Heterochromatin protein 1-binding protein 3 (Hp1bp3), Rattus norvegicus

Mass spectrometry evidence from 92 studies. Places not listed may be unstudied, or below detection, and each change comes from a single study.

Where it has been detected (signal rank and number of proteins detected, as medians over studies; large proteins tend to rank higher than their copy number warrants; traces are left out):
- R28 cells  #86 of 4200 (1 study)
- Sertoli cells  #300 of 4400 (1 study)
- glomerulus  #360 of 6200 (1 study)
- cerebellum molecular layer  #380 of 5100 (1 study)
- INS-1E cells  #430 of 6300 (2 studies, 380 to 480)
- cortical neurons  #370 of 4700 (1 study)
- atrial cardiomyocytes  #410 of 4400 (1 study)
- lung  #450 of 5100 (3 studies, 370 to 1100)
- ependymal cells  #220 of 1100 (1 study)
- spleen  #360 of 2600 (1 study)
- lateral septum  #480 of 3800 (1 study)
- INS-1 cells  #550 of 5000 (1 study)
- cerebellar white matter  #560 of 4900 (1 study)
- thymus  #500 of 3800 (1 study)
- cardiomyocytes  #560 of 4000 (3 studies, 460 to 1900)
- kidney tubules  #740 of 5900 (1 study)
- cardiomyocyte-neuron co-culture  #480 of 2500 (1 study)
- INS-1 832/13 cells  #570 of 3200 (1 study)
- nucleus accumbens  #820 of 5900 (2 studies, 660 to 980)
- heart ventricle  #500 of 2100 (1 study)
- medial amygdala  #740 of 4500 (1 study)
- oligodendrocyte precursor cells  #660 of 3400 (1 study)
- kidney  #740 of 4000 (6 studies, 690 to 1400)
- right atrium  #970 of 5700 (1 study)
- brain  #760 of 3200 (7 studies, 480 to 860)
- left atrium  #1000 of 5600 (1 study)
- left ventricle  #990 of 5400 (1 study)
- NR8383 cells  #820 of 3700 (2 studies, 730 to 920)
- bone marrow mesenchymal stromal cells  #1200 of 7300 (1 study)
- neurointermediate lobe of pituitary  #1200 of 7400 (2 studies)
- right ventricle  #1000 of 5300 (1 study)
- medial prefrontal cortex  #1000 of 4500 (1 study)
- submandibular gland  #1100 of 4700 (1 study)
- hippocampus  #1100 of 4600 (8 studies, middle half 650 to 1200)
- ovary  #770 of 2400 (1 study)
- heart  #880 of 3100 (12 studies, middle half 760 to 1200)
- frontal cortex  #1300 of 5800 (2 studies, 470 to 2100)
- skeletal muscle  #860 of 2600 (2 studies, 730 to 990)
- primitive heart tube  #1400 of 7100 (1 study)
- heart primordium  #1700 of 7200 (1 study)
- heart left ventricle  #1200 of 3300 (4 studies, 630 to 1600)
- muscle  #760 of 1400 (1 study)
- astrocytes  #1200 of 3700 (1 study)
- trigeminal ganglion  #1400 of 4800 (1 study)
- neocortex  #1200 of 3300 (1 study)
- testis  #1100 of 3000 (4 studies, 1000 to 1600)
- liver  #1400 of 3500 (9 studies, middle half 1300 to 1500)
- prostate  #1500 of 3900 (1 study)
- RCS cells  #1400 of 3400 (1 study)
- cerebral cortex  #1500 of 3900 (1 study)
- biotube graft  #1000 of 1600 (1 study)
- cultured neuronal cells  #2200 of 6300 (1 study)
- spinal cord  #2100 of 5500 (4 studies, 670 to 3300)
- spermatocytes  #2000 of 4300 (1 study)
- spermatids  #2000 of 4200 (1 study)
- PC12 cells  #2000 of 3900 (1 study)

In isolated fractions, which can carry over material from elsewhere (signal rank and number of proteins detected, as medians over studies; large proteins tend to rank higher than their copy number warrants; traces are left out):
- INS-1E cells, nucleus  #46 of 9300 (1 study)
- forebrain, nucleus  #93 of 850 (1 study)
- INS-1E cells, membranes  #540 of 9300 (1 study)
- spermatids, manchette  #240 of 1700 (1 study)
- L6 myoblasts, membranes  #650 of 6200 (1 study)
- cultured neurons, membranes  #550 of 2300 (1 study)
- liver, microsomes  #940 of 5400 (1 study)
- hippocampus, synaptoneurosomes  #800 of 3800 (1 study)

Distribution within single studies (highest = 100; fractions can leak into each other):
- spleen 100, lung 83, brain 56, kidney 53, down to liver 19
- lung 100, kidney 67, skeletal muscle 49, testis 32
- fractions of INS-1E cells: nucleus 100, whole 7, membranes 7, cytoplasm 1

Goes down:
- doxorubicin vs saline — hearts of young Sprague-Dawley rats, males and females pooled — 1.8× (n=6)
- bronchopulmonary dysplasia model with vehicle vs sham — lungs of neonatal rats — quantified only in Sham (n=6)

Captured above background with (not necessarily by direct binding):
- Lys63-ubiquitin pull-down vs control pull-down — pull-downs from primary rat cortical neuron cultures — 3.2× (n=3)

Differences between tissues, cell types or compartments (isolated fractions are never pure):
- brain vs liver — Rattus norvegicus — 2.3× higher (n=3)
- defect callus with scaffold vs contralateral bone, diabetic rats, 21 days — femoral bone tissue of rats — 1.8× higher (n=4)
- cytoplasm vs total lysate — Rattus norvegicus INS-1E cells — 62× lower (n=3)
- nucleus vs total lysate — Rattus norvegicus INS-1E cells — 13× higher (n=3)
- kidney vs liver — Rattus norvegicus — 1.7× higher (n=3)
- tubules vs glomeruli, after ex vivo perifusion — Rattus norvegicus — 1.9× lower (n=3)
- liver vs brain — Rattus norvegicus — 3.2× lower (n=8, technical repeats)
- skeletal muscle vs liver, both fresh frozen — Rattus norvegicus — 2× higher (n=4)
- testis vs kidney — Rattus norvegicus — 2× lower (n=4)

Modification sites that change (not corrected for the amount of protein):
- S6 phosphorylation (Q6P747): myocardial hypertrophy and fibrosis model vs control — rat cardiac cells in an in vitro model of myocardial hypertrophy and fibrosis — 1.9× lower (n=3)